# PF3D7_1128200 – Multiprotein-bridging factor 1, putative, Plasmodium falciparum

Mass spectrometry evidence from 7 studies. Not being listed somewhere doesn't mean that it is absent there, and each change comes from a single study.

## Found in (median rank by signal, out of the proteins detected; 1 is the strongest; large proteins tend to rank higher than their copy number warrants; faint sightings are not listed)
* asexual blood stage (Plasmodium falciparum with Homo sapiens)	rank 460 of 5900 (1 study)
* cultured cells	rank 650 of 3800 (2 studies, 580 to 710)
* stage V gametocytes	rank 530 of 2300 (1 study)
* gametocytes	rank 1000 of 4300 (1 study)
* cultured cells (Plasmodium falciparum with Homo sapiens)	rank 1200 of 2500 (1 study)

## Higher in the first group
* Plasmodium falciparum IGP2 gametocytes in cultured human red blood cells; DPL deletion vs wild type, day 9: 1.6x (n=4)

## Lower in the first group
* Plasmodium falciparum parasites in cultured human red blood cells, whole cell lysate; GID1 knockout vs wild type: 2.2x (n=5)
* Plasmodium falciparum parasites in cultured human red blood cells, whole cell lysate; GID2 knockout vs wild type: 3.8x (n=5)

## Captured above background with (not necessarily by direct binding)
* streptavidin pull-downs from Plasmodium falciparum PfPhIL1-BirA-GFP blood-stage parasites vs streptavidin pull-downs from Plasmodium falciparum 3D7 blood-stage parasites; PhIL1-BirA-GFP with biotin vs wild-type 3D7 with biotin: 13x (n=2)
* streptavidin pull-downs from Plasmodium falciparum 3D7-iGP stage III gametocytes grown in human erythrocytes; SPM3-BirA*-GFP pull-down vs parental control pull-down: 5x (n=3)